glucose-6-phosphate 1-epimerase (LOC100801977) in Glycine max [A0A368UGQ6]

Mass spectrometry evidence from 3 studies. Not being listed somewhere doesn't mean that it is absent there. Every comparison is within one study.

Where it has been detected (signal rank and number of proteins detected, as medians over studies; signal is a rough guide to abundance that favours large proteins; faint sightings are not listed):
seed; #600 of 3500 (1 study)
alternative protein food; #740 of 4300 (1 study)
leaf; #1200 of 1900 (1 study)